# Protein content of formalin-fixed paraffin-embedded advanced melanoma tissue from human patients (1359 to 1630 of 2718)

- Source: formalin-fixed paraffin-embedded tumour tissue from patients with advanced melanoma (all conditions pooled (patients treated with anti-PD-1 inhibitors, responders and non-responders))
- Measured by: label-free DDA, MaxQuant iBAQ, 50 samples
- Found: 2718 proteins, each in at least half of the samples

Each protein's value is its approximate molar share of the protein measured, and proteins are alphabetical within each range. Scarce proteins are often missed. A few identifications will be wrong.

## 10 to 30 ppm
- AARS1 (Alanine--tRNA ligase, cytoplasmic)
- ACAT1 (Acetyl-CoA acetyltransferase, mitochondrial)
- ACIN1 (Apoptotic chromatin condensation inducer in the nucleus)
- ACOT13 (Acyl-coenzyme A thioesterase 13)
- ADGRG1 (Adhesion G-protein coupled receptor G1)
- ADH5 (Alcohol dehydrogenase class-3)
- ADSL (Adenylosuccinate lyase)
- AFG2B (ATPase family gene 2 protein homolog B)
- AFMID (Kynurenine formamidase)
- AIF1 (Allograft inflammatory factor 1)
- ALAD (Delta-aminolevulinic acid dehydratase)
- ALDH16A1 (Aldehyde dehydrogenase family 16 member A1)
- ANK1 (Ankyrin-1)
- ANPEP (Aminopeptidase N)
- APOL1 (Apolipoprotein L1)
- APOL2 (Apolipoprotein L2)
- APPL1 (DCC-interacting protein 13-alpha)
- ARG1 (Arginase-1)
- ARHGEF18 (Rho guanine nucleotide exchange factor 18)
- ARHGEF2 (Rho guanine nucleotide exchange factor 2)
- ARPC2 (Actin-related protein 2/3 complex subunit 2)
- ARPC3 (Actin-related protein 2/3 complex subunit 3)
- ASPRV1 (Retroviral-like aspartic protease 1)
- ASPSCR1 (Tether containing UBX domain for GLUT4)
- ATG3 (Ubiquitin-like-conjugating enzyme ATG3)
- ATP1B3 (Sodium/potassium-transporting ATPase subunit beta-3)
- ATP2A1 (Sarcoplasmic/endoplasmic reticulum calcium ATPase 1)
- ATP2A2 (Sarcoplasmic/endoplasmic reticulum calcium ATPase 2)
- ATP2B4 (Plasma membrane calcium-transporting ATPase 4)
- BDH2 (Dehydrogenase/reductase SDR family member 6)
- BLOC1S3 (Biogenesis of lysosome-related organelles complex 1 subunit 3)
- BORCS6 (BLOC-1-related complex subunit 6)
- C8A (Complement component C8 alpha chain)
- C8G (Complement component C8 gamma chain)
- CACYBP (Calcyclin-binding protein)
- CAND1 (Cullin-associated NEDD8-dissociated protein 1)
- CASKIN2 (Caskin-2)
- CCDC6 (Coiled-coil domain-containing protein 6)
- CCDC86 (Coiled-coil domain-containing protein 86)
- CD14 (Monocyte differentiation antigen CD14)
- CD2AP (CD2-associated protein)
- CD47 (Leukocyte surface antigen CD47)
- CD74 (HLA class II histocompatibility antigen gamma chain)
- CDH1 (Cadherin-1)
- CDH13 (Cadherin-13)
- CDS2 (Phosphatidate cytidylyltransferase 2)
- CEACAM1 (Cell adhesion molecule CEACAM1)
- CEP170 (Centrosomal protein of 170 kDa)
- CFD (Complement factor D)
- CHMP1B (Charged multivesicular body protein 1b)
- CHP1 (Calcineurin B homologous protein 1)
- CIAPIN1 (Anamorsin)
- CLCN7 (H(+)/Cl(-) exchange transporter 7)
- CLIC2 (Chloride intracellular channel protein 2)
- CLPP (ATP-dependent Clp protease proteolytic subunit, mitochondrial)
- CNPY3 (Protein canopy homolog 3)
- CNPY4 (Protein canopy homolog 4)
- COL5A2 (Collagen alpha-2(V) chain)
- COPA (Coatomer subunit alpha)
- COPG1 (Coatomer subunit gamma-1)
- CPQ (Carboxypeptidase Q)
- CROCC (Rootletin)
- CTBP1 (C-terminal-binding protein 1)
- CTSS (Cathepsin S)
- CYFIP1 (Cytoplasmic FMR1-interacting protein 1)
- DCTN3 (Dynactin subunit 3)
- DCTPP1 (dCTP pyrophosphatase 1)
- DDX19A (ATP-dependent RNA helicase DDX19A)
- DDX42 (ATP-dependent RNA helicase DDX42)
- DDX6 (Probable ATP-dependent RNA helicase DDX6)
- DHRS7 (Dehydrogenase/reductase SDR family member 7)
- DHX15 (ATP-dependent RNA helicase DHX15)
- DNM1L (Dynamin-1-like protein)
- DNM2 (Dynamin-2)
- DR1 (Protein Dr1)
- ECHS1 (Enoyl-CoA hydratase, mitochondrial)
- EIF2A (Eukaryotic translation initiation factor 2A)
- EIF2S2 (Eukaryotic translation initiation factor 2 subunit 2)
- EIF3E (Eukaryotic translation initiation factor 3 subunit E)
- EIF4A2 (Eukaryotic initiation factor 4A-II)
- EIF5 (Eukaryotic translation initiation factor 5)
- ELF1 (ETS-related transcription factor Elf-1)
- EMC1 (ER membrane protein complex subunit 1)
- ESD (S-formylglutathione hydrolase)
- EXOSC6 (Exosome complex component MTR3)
- FAM114A1 (Protein NOXP20)
- FAM98B (Protein FAM98B)
- FCGR3A (Low affinity immunoglobulin gamma Fc region receptor III-A)
- FDPS (Farnesyl pyrophosphate synthase)
- FDXR (NADPH:adrenodoxin oxidoreductase, mitochondrial)
- FERMT3 (Fermitin family homolog 3)
- FLII (Protein flightless-1 homolog)
- FLYWCH2 (FLYWCH family member 2)
- FXR1 (RNA-binding protein FXR1)
- G6PD (Glucose-6-phosphate 1-dehydrogenase)
- GATAD2A (Transcriptional repressor p66-alpha)
- GATD3 (Glutamine amidotransferase-like class 1 domain-containing protein 3, mitochondrial)
- GCDH (Glutaryl-CoA dehydrogenase, mitochondrial)
- GET3 (ATPase GET3)
- GIPC1 (PDZ domain-containing protein GIPC1)
- GLOD4 (Glyoxalase domain-containing protein 4)
- GLUL (Glutamine synthetase)
- GMPPB (Mannose-1-phosphate guanylyltransferase catalytic subunit beta)
- GNA13 (Guanine nucleotide-binding protein subunit alpha-13)
- GNAI3 (Guanine nucleotide-binding protein G(i) subunit alpha-3)
- GNG2 (Guanine nucleotide-binding protein G(I)/G(S)/G(O) subunit gamma-2)
- GOT2 (Aspartate aminotransferase, mitochondrial)
- GPX3 (Glutathione peroxidase 3)
- GRHPR (Glyoxylate reductase/hydroxypyruvate reductase)
- GRPEL1 (GrpE protein homolog 1, mitochondrial)
- GSR (Glutathione reductase, mitochondrial)
- GTF2F1 (General transcription factor IIF subunit 1)
- GUSB (Beta-glucuronidase)
- HDAC2 (Histone deacetylase 2)
- HLA-DQB1 (HLA class II histocompatibility antigen, DQ beta 1 chain)
- HMOX1 (Heme oxygenase 1)
- HS1BP3 (HCLS1-binding protein 3)
- HSBP1 (Heat shock factor-binding protein 1)
- HSD17B8 ((3R)-3-hydroxyacyl-CoA dehydrogenase)
- HTRA1 (Serine protease HTRA1)
- IDH3A (Isocitrate dehydrogenase [NAD] subunit alpha, mitochondrial)
- IFI16 (Gamma-interferon-inducible protein 16)
- IGF2BP2 (Insulin-like growth factor 2 mRNA-binding protein 2)
- IGLL5/IGLC1 (Immunoglobulin lambda-like polypeptide 5)
- IL16 (Pro-interleukin-16)
- INIP (SOSS complex subunit C)
- INPP4B (Inositol polyphosphate 4-phosphatase type II)
- IRGQ (Immunity-related GTPase family Q protein)
- ITGA3 (Integrin alpha-3)
- ITGB2 (Integrin beta-2)
- KRT18 (Keratin, type I cytoskeletal 18)
- LOX (Protein-lysine 6-oxidase)
- LRG1 (Leucine-rich alpha-2-glycoprotein)
- LRP1 (Prolow-density lipoprotein receptor-related protein 1)
- LTBP2 (Latent-transforming growth factor beta-binding protein 2)
- MAD1L1 (Mitotic spindle assembly checkpoint protein MAD1)
- MANF (Mesencephalic astrocyte-derived neurotrophic factor)
- MAP1S (Microtubule-associated protein 1S)
- MAP7D1 (MAP7 domain-containing protein 1)
- MAPRE2 (Microtubule-associated protein RP/EB family member 2)
- MAVS (Mitochondrial antiviral-signaling protein)
- MBP (Myelin basic protein)
- METTL26 (Methyltransferase-like 26)
- MIF (Macrophage migration inhibitory factor)
- MLEC (Malectin)
- MNDA (Myeloid cell nuclear differentiation antigen)
- MOB1A/MOB1B (MOB kinase activator 1A)
- MOGS (Mannosyl-oligosaccharide glucosidase)
- MRPL14 (Large ribosomal subunit protein uL14m)
- MRPL23 (Large ribosomal subunit protein uL23m)
- MRPL27 (Large ribosomal subunit protein bL27m)
- MRPL55 (Large ribosomal subunit protein mL55)
- MRRF (Ribosome-recycling factor, mitochondrial)
- MSI2 (RNA-binding protein Musashi homolog 2)
- MSRA (Mitochondrial peptide methionine sulfoxide reductase)
- MTA2 (Metastasis-associated protein MTA2)
- MUSTN1 (Musculoskeletal embryonic nuclear protein 1)
- MYEF2 (Myelin expression factor 2)
- MYH14 (Myosin-14)
- NAA50 (N-alpha-acetyltransferase 50)
- NAPA (Alpha-soluble NSF attachment protein)
- NAPRT (Nicotinate phosphoribosyltransferase)
- NCEH1 (Neutral cholesterol ester hydrolase 1)
- NCSTN (Nicastrin)
- NDUFA7 (NADH dehydrogenase [ubiquinone] 1 alpha subcomplex subunit 7)
- NDUFS1 (NADH-ubiquinone oxidoreductase 75 kDa subunit, mitochondrial)
- NELFA (Negative elongation factor A)
- NHERF2 (Na(+)/H(+) exchange regulatory cofactor NHE-RF2)
- NIPSNAP1 (Protein NipSnap homolog 1)
- NNT (NAD(P) transhydrogenase, mitochondrial)
- NOP10 (H/ACA ribonucleoprotein complex subunit 3)
- NQO1 (NAD(P)H dehydrogenase [quinone] 1)
- NQO2 (Ribosyldihydronicotinamide dehydrogenase [quinone])
- OGFR (Opioid growth factor receptor)
- OLA1 (Obg-like ATPase 1)
- P3H1 (Prolyl 3-hydroxylase 1)
- PACSIN2 (Protein kinase C and casein kinase substrate in neurons protein 2)
- PAFAH1B2 (Platelet-activating factor acetylhydrolase IB subunit alpha2)
- PAFAH1B3 (Platelet-activating factor acetylhydrolase IB subunit alpha1)
- PALLD (Palladin)
- PALM (Paralemmin-1)
- PBXIP1 (Pre-B-cell leukemia transcription factor-interacting protein 1)
- PCNA (Proliferating cell nuclear antigen)
- PDCD4 (Programmed cell death protein 4)
- PDCD6 (Programmed cell death protein 6)
- PDXDC1 (Pyridoxal-dependent decarboxylase domain-containing protein 1)
- PDXK (Pyridoxal kinase)
- PFKP (ATP-dependent 6-phosphofructokinase, platelet type)
- PGLYRP2 (N-acetylmuramoyl-L-alanine amidase)
- PIN4 (Peptidyl-prolyl cis-trans isomerase NIMA-interacting 4)
- PITPNB (Phosphatidylinositol transfer protein beta isoform)
- PLEKHO2 (Pleckstrin homology domain-containing family O member 2)
- PLG (Plasminogen)
- POLR2E (DNA-directed RNA polymerases I, II, and III subunit RPABC1)
- PPIL1 (Peptidyl-prolyl cis-trans isomerase-like 1)
- PPME1 (Protein phosphatase methylesterase 1)
- PPP1R8 (Nuclear inhibitor of protein phosphatase 1)
- PRKACA/PRKACB (cAMP-dependent protein kinase catalytic subunit alpha)
- PRKDC (DNA-dependent protein kinase catalytic subunit)
- PRR12 (Proline-rich protein 12)
- PRRC2A (Protein PRRC2A)
- PRRC2C (Protein PRRC2C)
- PSIP1 (PC4 and SFRS1-interacting protein)
- PSMB7 (Proteasome subunit beta type-7)
- PSMD7 (26S proteasome non-ATPase regulatory subunit 7)
- PSME3 (Proteasome activator complex subunit 3)
- PTBP3 (Polypyrimidine tract-binding protein 3)
- PTGFRN (Prostaglandin F2 receptor negative regulator)
- PTK7 (Inactive tyrosine-protein kinase 7)
- PTPA (Serine/threonine-protein phosphatase 2A activator)
- PTPN11 (Tyrosine-protein phosphatase non-receptor type 11)
- PTPRCAP (Protein tyrosine phosphatase receptor type C-associated protein)
- PXN (Paxillin)
- PYGL (Glycogen phosphorylase, liver form)
- RAB5A (Ras-related protein Rab-5A)
- RAB8A (Ras-related protein Rab-8A)
- RALGAPA2 (Ral GTPase-activating protein subunit alpha-2)
- RBM12 (RNA-binding protein 12)
- RBM42 (RNA-binding protein 42)
- RCC1 (Regulator of chromosome condensation)
- RPA1 (Replication protein A 70 kDa DNA-binding subunit)
- RSL1D1 (Ribosomal L1 domain-containing protein 1)
- SAP18 (Histone deacetylase complex subunit SAP18)
- SCCPDH (Saccharopine dehydrogenase-like oxidoreductase)
- SCFD1 (Sec1 family domain-containing protein 1)
- SDF2L1 (Stromal cell-derived factor 2-like protein 1)
- SF3B4 (Splicing factor 3B subunit 4)
- SH3GLB1 (Endophilin-B1)
- SH3GLB2 (Endophilin-B2)
- SLC7A5 (Large neutral amino acids transporter small subunit 1)
- SLTM (SAFB-like transcription modulator)
- SNAPIN (SNARE-associated protein Snapin)
- SPTA1 (Spectrin alpha chain, erythrocytic 1)
- SRRT (Serrate RNA effector molecule homolog)
- SS18 (Protein SSXT)
- STIM1 (Stromal interaction molecule 1)
- STOML2 (Stomatin-like protein 2, mitochondrial)
- STXBP1 (Syntaxin-binding protein 1)
- SUCLG1 (Succinate--CoA ligase [ADP/GDP-forming] subunit alpha, mitochondrial)
- SUPT4H1 (Transcription elongation factor SPT4)
- TCERG1 (Transcription elongation regulator 1)
- TFAM (Transcription factor A, mitochondrial)
- THBS1 (Thrombospondin-1)
- THRAP3 (Thyroid hormone receptor-associated protein 3)
- TIA1 (Cytotoxic granule associated RNA binding protein TIA1)
- TIMM50 (Mitochondrial import inner membrane translocase subunit TIM50)
- TIMM8B (Mitochondrial import inner membrane translocase subunit Tim8 B)
- TINAGL1 (Tubulointerstitial nephritis antigen-like)
- TJP1 (Tight junction protein 1)
- TKFC (Triokinase/FMN cyclase)
- TMED9 (Transmembrane emp24 domain-containing protein 9)
- TRA2B (Transformer-2 protein homolog beta)
- TUBA4A (Tubulin alpha-4A chain)
- TWF1 (Twinfilin-1)
- UBA2 (SUMO-activating enzyme subunit 2)
- UBE2D3 (Ubiquitin-conjugating enzyme E2 D3)
- UBE2K (Ubiquitin-conjugating enzyme E2 K)
- UBE2L3 (Ubiquitin-conjugating enzyme E2 L3)
- UBE2L6 (Ubiquitin/ISG15-conjugating enzyme E2 L6)
- UBL4A (Ubiquitin-like protein 4A)
- UBQLN4 (Ubiquilin-4)
- UPF1 (Regulator of nonsense transcripts 1)
- VBP1 (Prefoldin subunit 3)
- VCAN (Versican core protein)
- VPS4A (Vacuolar protein sorting-associated protein 4A)
- VTI1B (Vesicle transport through interaction with t-SNAREs homolog 1B)
- WAS (Actin nucleation-promoting factor WAS)
- WNK1 (Serine/threonine-protein kinase WNK1)
- YARS1 (Tyrosine--tRNA ligase, cytoplasmic)
- ZC3H4 (Zinc finger CCCH domain-containing protein 4)
- ZC3HAV1 (Zinc finger CCCH-type antiviral protein 1)
- ZNF326 (DBIRD complex subunit ZNF326)